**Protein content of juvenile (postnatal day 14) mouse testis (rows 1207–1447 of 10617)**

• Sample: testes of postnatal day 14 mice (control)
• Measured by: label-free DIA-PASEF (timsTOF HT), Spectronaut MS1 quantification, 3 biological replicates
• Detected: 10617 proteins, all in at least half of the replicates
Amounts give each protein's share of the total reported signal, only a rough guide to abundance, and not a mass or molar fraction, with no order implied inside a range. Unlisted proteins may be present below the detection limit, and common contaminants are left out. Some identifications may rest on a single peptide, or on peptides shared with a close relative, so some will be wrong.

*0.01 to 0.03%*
Gene,Protein name
Acad9,"Complex I assembly factor ACAD9, mitochondrial"
Acadvl,"Very long-chain specific acyl-CoA dehydrogenase, mitochondrial"
Acot1,Acyl-coenzyme A thioesterase 1
Adcy5,Adenylate cyclase type 5
Agps,"Alkyldihydroxyacetonephosphate synthase, peroxisomal"
Ahsa1,Activator of 90 kDa heat shock protein ATPase homolog 1
Aimp1,Aminoacyl tRNA synthase complex-interacting multifunctional protein 1
Aimp2,Aminoacyl tRNA synthase complex-interacting multifunctional protein 2
Anapc2,Anaphase-promoting complex subunit 2
Ankle2,Ankyrin repeat and LEM domain-containing protein 2
Appl1,DCC-interacting protein 13-alpha
Appl2,DCC-interacting protein 13-beta
Arap2,"Arf-GAP with Rho-GAP domain, ANK repeat and PH domain-containing protein 2"
Arf5,ADP-ribosylation factor 5
Arhgap42,Rho GTPase-activating protein 42
Arpc1b,Actin-related protein 2/3 complex subunit 1B
Ass1,Argininosuccinate synthase
Atg4b,Cysteine protease ATG4B
Atp5me,"ATP synthase F(0) complex subunit e, mitochondrial"
Atxn10,Ataxin-10
Banf1,Barrier-to-autointegration factor
Blvrb,Flavin reductase (NADPH)
Bpnt1,"3'(2'),5'-bisphosphate nucleotidase 1"
C5,Complement C5
Casp6,Caspase-6
Cat,Catalase
Cav1,Caveolin-1
Cdk7,Cyclin-dependent kinase 7
Cdv3,Protein CDV3
Celf1,CUGBP Elav-like family member 1
Cep170,Centrosomal protein of 170 kDa
Ces2g,Carboxylic ester hydrolase
Chmp4b,Charged multivesicular body protein 4b
Clic4,Chloride intracellular channel protein 4
Col14a1,Collagen alpha-1(XIV) chain
Col1a1,Collagen alpha-1(I) chain
Copb2,Coatomer subunit beta'
Cops6,COP9 signalosome complex subunit 6
Cpq,Carboxypeptidase Q
Cpsf7,Cleavage and polyadenylation specificity factor subunit 7
Cst12,Cystatin-12
Cstf2t,Cleavage stimulation factor subunit 2 tau variant
Ctnnb1,Catenin beta-1
Ctnnbl1,Beta-catenin-like protein 1
Ctnnd1,Catenin delta-1
Ctsl,Procathepsin L
Cul4b,Cullin-4B
Dazap1,DAZ-associated protein 1
Dcaf7,DDB1- and CUL4-associated factor 7
Ddx17,Probable ATP-dependent RNA helicase DDX17
Denr,Density-regulated protein
Dhfr,Dihydrofolate reductase
Dhrs7,Dehydrogenase/reductase SDR family member 7
Dhx38,RNA helicase
Diablo,Diablo IAP-binding mitochondrial protein
Dicer1,Endoribonuclease Dicer
Dnaja1,DnaJ homolog subfamily A member 1
Dnajc7,DnaJ homolog subfamily C member 7
Drg1,Developmentally-regulated GTP-binding protein 1
Dync1i2,Cytoplasmic dynein 1 intermediate chain 2
Dynlrb1,Dynein light chain roadblock-type 1
Ech1,"Delta(3,5)-Delta(2,4)-dienoyl-CoA isomerase, mitochondrial"
Eci1,"Enoyl-CoA delta isomerase 1, mitochondrial"
Edf1,Endothelial differentiation-related factor 1
Eif3c,Eukaryotic translation initiation factor 3 subunit C
Eif3e,Eukaryotic translation initiation factor 3 subunit E
Eif4b,Eukaryotic translation initiation factor 4B
Eif4g1,Eukaryotic translation initiation factor 4 gamma 1
Eif4g2,Eukaryotic translation initiation factor 4 gamma 2
Eif4g3,Eukaryotic translation initiation factor 4 gamma 3
Eif5,Eukaryotic translation initiation factor 5
Epb41l3,Band 4.1-like protein 3
Esf1,ESF1 homolog
F11r,Junctional adhesion molecule A
Fam162a,Protein FAM162A
Farsa,Phenylalanine--tRNA ligase alpha subunit
Fbl,rRNA 2'-O-methyltransferase fibrillarin
Fdps,Farnesyl pyrophosphate synthase
Fech,Ferrochelatase
Fis1,Mitochondrial fission 1 protein
Fkbp5,Peptidyl-prolyl cis-trans isomerase FKBP5
Flna,Filamin-A
Fscn1,Fascin
Ftl1,Ferritin
Fxr1,RNA-binding protein FXR1
Gaa,Lysosomal alpha-glucosidase
Gclc,Glutamate--cysteine ligase catalytic subunit
Gfm1,"Elongation factor G, mitochondrial"
Gna14,Guanine nucleotide-binding protein subunit alpha-14
Gnpat,Dihydroxyacetone phosphate acyltransferase
Gpd1,"Glycerol-3-phosphate dehydrogenase [NAD(+)], cytoplasmic"
Gpx1,Glutathione peroxidase 1
Grpel1,"GrpE protein homolog 1, mitochondrial"
H1-0,Histone H1.0
H2bc26/H2bu2,Histone H2B type 3-B
Hdlbp,Vigilin
Hgs,Hepatocyte growth factor-regulated tyrosine kinase substrate
Hip1,Huntingtin-interacting protein 1
Hsd3b1,3 beta-hydroxysteroid dehydrogenase/Delta 5-->4-isomerase type 1
Hspb1,Heat shock protein beta-1
Hsph1,Heat shock protein 105 kDa
Htatsf1,17S U2 SnRNP complex component HTATSF1
Htt,Huntingtin
Ift57,Intraflagellar transport protein 57 homolog
Inha,Inhibin alpha chain
Ipo5,Importin-5
Isoc2a,Isochorismatase domain-containing protein 2A
Itch,E3 ubiquitin-protein ligase Itchy
Itih4,"Inter alpha-trypsin inhibitor, heavy chain 4"
Kalrn,Kalirin
Kctd12,BTB/POZ domain-containing protein KCTD12
Kpna3,Importin subunit alpha-4
Lamb2,Laminin subunit beta-2
Lancl1,Glutathione S-transferase LANCL1
Lcmt1,Leucine carboxyl methyltransferase 1
Lmnb1,Lamin-B1
Lrp1,Prolow-density lipoprotein receptor-related protein 1
Lrpprc,"Leucine-rich PPR motif-containing protein, mitochondrial"
Lta4h,Leukotriene A-4 hydrolase
Macroh2a1,Core histone macro-H2A.1
Manba,Beta-mannosidase
Map1s,Microtubule-associated protein 1S
Map2k4,Dual specificity mitogen-activated protein kinase kinase 4
Mapk8,Mitogen-activated protein kinase 8
Mcm4,DNA replication licensing factor MCM4
Mcm7,DNA replication licensing factor MCM7
Mical3,[F-actin]-monooxygenase MICAL3
Mier3,Mesoderm induction early response protein 3
Mob1b,MOB kinase activator 1B
Msi1,RNA-binding protein Musashi homolog 1
Mysm1,Deubiquitinase MYSM1
Naa25,"N-alpha-acetyltransferase 25, NatB auxiliary subunit"
Nae1,NEDD8-activating enzyme E1 regulatory subunit
Nars1,"Asparagine--tRNA ligase, cytoplasmic"
Ndufs2,"NADH dehydrogenase [ubiquinone] iron-sulfur protein 2, mitochondrial"
Nenf,Neudesin
Nexn,Nexilin
Nfx1,Transcriptional repressor NF-X1
Ngly1,Peptide-N(4)-(N-acetyl-beta-glucosaminyl)asparagine amidase
Nherf1,Na(+)/H(+) exchange regulatory cofactor NHE-RF1
Nme7,Nucleoside diphosphate kinase homolog 7
Npm3,Nucleoplasmin-3
Nsun2,RNA cytosine C(5)-methyltransferase NSUN2
Nup153,Nuclear pore complex protein Nup153
Nup62,Nuclear pore glycoprotein p62
Ociad1,OCIA domain-containing protein 1
Oit3,Oncoprotein-induced transcript 3 protein
Ola1,Obg-like ATPase 1
Oscp1,Protein OSCP1
P4ha1,Prolyl 4-hydroxylase subunit alpha-1
Pcmt1,Protein-L-isoaspartate(D-aspartate) O-methyltransferase
Pcx,Pyruvate carboxylase
Pdcd6ip,Programmed cell death 6-interacting protein
Pdhx,"Pyruvate dehydrogenase protein X component, mitochondrial"
Pea15,Astrocytic phosphoprotein PEA-15
Pepd,Xaa-Pro dipeptidase
Pfdn6,Prefoldin subunit 6
Pgm3,Phosphoacetylglucosamine mutase
Phb2,Prohibitin-2
Picalm,Phosphatidylinositol-binding clathrin assembly protein
Pik3r4,Phosphoinositide 3-kinase regulatory subunit 4
Plec,Plectin
Ppip5k1,Inositol hexakisphosphate and diphosphoinositol-pentakisphosphate kinase 1
Ppp6c,Serine/threonine-protein phosphatase 6 catalytic subunit
Ppp6r3,Serine/threonine-protein phosphatase 6 regulatory subunit 3
Prps1,Ribose-phosphate pyrophosphokinase 1
Prpsap2,Phosphoribosyl pyrophosphate synthase-associated protein 2
Prr12,Proline-rich protein 12
Psmd9,26S proteasome non-ATPase regulatory subunit 9
Rab22a,Ras-related protein Rab-22A
Rab6a,Ras-related protein Rab-6A
Rab7a,Ras-related protein Rab-7a
Ranbp3,Ran-binding protein 3
Rangap1,Ran GTPase-activating protein 1
Rbm12b2,RNA-binding protein 12B-B
Rbm14,RNA-binding protein 14
Rbm47,RNA-binding protein 47
Rbm6,RNA-binding motif protein 6
Rbx1,E3 ubiquitin-protein ligase RBX1
Rcn3,Reticulocalbin-3
Rere,Arginine-glutamic acid dipeptide repeats protein
Rgs2,Regulator of G-protein signaling 2
Riox2,Ribosomal oxygenase 2
Rpa2,Replication protein A 32 kDa subunit
Rps26,Small ribosomal subunit protein eS26
Rps27,Small ribosomal subunit protein eS27
S100a11,Protein S100-A11
Scara5,Scavenger receptor class A member 5
Sec22b,Vesicle-trafficking protein SEC22b
Serpina3k,Serine protease inhibitor A3K
Serpina6,Corticosteroid-binding globulin
Setdb1,Histone-lysine N-methyltransferase SETDB1
Sf1,Splicing factor 1
Sf3a3,Splicing factor 3A subunit 3
Sf3b2,Splicing factor 3B subunit 2
Sfr1,Swi5-dependent recombination DNA repair protein 1 homolog
Sgta,Small glutamine-rich tetratricopeptide repeat-containing protein alpha
Shmt1,"Serine hydroxymethyltransferase, cytosolic"
Sirt1,NAD-dependent protein deacetylase sirtuin-1
Slc3a2,Amino acid transporter heavy chain SLC3A2
Smc3,Structural maintenance of chromosomes protein 3
Smu1,WD40 repeat-containing protein SMU1
Snx3,Sorting nexin-3
Srbd1,S1 RNA-binding domain-containing protein 1
Srsf11,Serine and arginine-rich-splicing factor 11
Ssh2,Protein phosphatase Slingshot homolog 2
Stam2,Signal transducing adapter molecule 2
Stk25,Serine/threonine-protein kinase 25
Syce1,Synaptonemal complex central element protein 1
Taf7l,Transcription initiation factor TFIID subunit 7-like
Tbc1d1,TBC1 domain family member 1
Tbl3,Transducin beta-like protein 3
Tdrd7,Tudor domain-containing protein 7
Tial1,Nucleolysin TIAR
Timm23,Mitochondrial import inner membrane translocase subunit Tim23
Tktl2,Transketolase-like protein 2
Tm9sf4,Transmembrane 9 superfamily member 4
Tm9sf5,Transmembrane 9 superfamily member
Tmed10,Transmembrane emp24 domain-containing protein 10
Tpr,Nucleoprotein TPR
Trnau1ap,tRNA selenocysteine 1-associated protein 1
Trpc4ap,Short transient receptor potential channel 4-associated protein
Tspyl1,Testis-specific Y-encoded-like protein 1
Ttf1,Transcription termination factor 1
Ttll12,Tubulin--tyrosine ligase-like protein 12
Txndc12,Thioredoxin domain-containing protein 12
Uap1,UDP-N-acetylhexosamine pyrophosphorylase
Uba3,NEDD8-activating enzyme E1 catalytic subunit
Ube2m,NEDD8-conjugating enzyme Ubc12
Ufm1,Ubiquitin-fold modifier 1
Uggt2,UDP-glucose glycoprotein glucosyltransferase 2
Uqcr10,Cytochrome b-c1 complex subunit 9
Uqcrh,"Cytochrome b-c1 complex subunit 6, mitochondrial"
Usp9x,Ubiquitin carboxyl-terminal hydrolase 9X
Utrn,Utrophin
Vps50,Syndetin
Wdhd1,WD repeat and HMG-box DNA-binding protein 1
Xpo1,Exportin-1
Yars,Tyrosine--tRNA ligase
Zftraf1,Zinc finger TRAF-type-containing protein 1
Zranb2,Zinc finger Ran-binding domain-containing protein 2